**epmA Elongation factor P--(R)-beta-lysine ligase in Proteus mirabilis [B4EWY8]**

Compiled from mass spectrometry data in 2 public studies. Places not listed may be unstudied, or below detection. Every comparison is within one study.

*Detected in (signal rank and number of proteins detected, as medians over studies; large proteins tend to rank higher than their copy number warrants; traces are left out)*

  cultured cells; no. 1100 of 1700 (1 study)
  biofilm (Proteus mirabilis with Enterococcus faecalis); no. 2000 of 5000 (1 study)
  biofilm (Proteus mirabilis with Escherichia coli with Enterococcus faecalis); no. 2100 of 5700 (1 study)
  biofilm (Proteus mirabilis with Escherichia coli); no. 2200 of 5300 (1 study)